## PSMC3, Proteasome 26S subunit, ATPase 3, Macaca fascicularis [A0A2K5WD35]

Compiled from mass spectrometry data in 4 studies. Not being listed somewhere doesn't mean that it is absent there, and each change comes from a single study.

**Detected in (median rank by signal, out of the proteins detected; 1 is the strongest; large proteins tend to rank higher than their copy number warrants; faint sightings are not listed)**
sperm  no. 550 of 1500 (1 study)
cerebral cortex  no. 1100 of 5300 (1 study)
spinal cord  no. 1300 of 5200 (1 study)
liver  no. 1900 of 4300 (1 study)

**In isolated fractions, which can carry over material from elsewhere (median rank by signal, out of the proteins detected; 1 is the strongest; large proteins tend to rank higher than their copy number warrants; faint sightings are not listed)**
cerebral cortex, synaptosomes  no. 740 of 7900 (1 study)